== Fam118b – Protein FAM118B, Rattus norvegicus ==

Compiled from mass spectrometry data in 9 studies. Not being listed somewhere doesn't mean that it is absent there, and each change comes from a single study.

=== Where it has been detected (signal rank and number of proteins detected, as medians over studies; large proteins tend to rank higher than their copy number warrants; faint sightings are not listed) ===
* spermatids | rank 1200 of 4200 (1 study)
* spermatocytes | rank 1400 of 4300 (1 study)
* Sertoli cells | rank 1800 of 4400 (1 study)
* testis | rank 1800 of 3000 (4 studies, 1400 to 2700)
* INS-1E cells | rank 3400 of 10000 (1 study)
* neurointermediate lobe of pituitary | rank 4900 of 7800 (1 study)

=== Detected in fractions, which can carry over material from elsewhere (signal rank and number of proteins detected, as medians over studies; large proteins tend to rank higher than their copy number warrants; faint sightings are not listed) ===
* INS-1E cells, cytoplasm | rank 2000 of 6800 (1 study)

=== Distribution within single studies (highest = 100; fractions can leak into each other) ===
* fractions of INS-1E cells: cytoplasm 100, whole 44, membranes 8, nucleus 6

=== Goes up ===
* membrane-enriched fraction of rat L6 myoblast cell line differentiated into myotubes | 3 days of differentiation vs undifferentiated myoblasts | 1.4× (n=3)
* membrane-enriched fraction of rat L6 myoblast cell line differentiated into myotubes | 7-day myotubes vs undifferentiated myoblasts | 1.5× (n=3)
* primary cells from DMBA-induced mammary tumours of female Wistar rats, expanded in culture | 3D spheroid culture vs 2D monolayer culture | 1.9× (n=5)

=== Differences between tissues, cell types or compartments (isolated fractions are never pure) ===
* Rattus norvegicus INS-1E cells | cytoplasm vs total lysate | 1.6× higher (n=3)
* Rattus norvegicus INS-1E cells | membrane fraction vs total lysate | 6.9× lower (n=3)
* Rattus norvegicus INS-1E cells | nucleus vs total lysate | 7.6× lower (n=3)
* Rattus norvegicus | testis vs liver, both fresh frozen | 2.7× higher (n=4)
* Rattus norvegicus | testis vs kidney | 10× higher (n=4)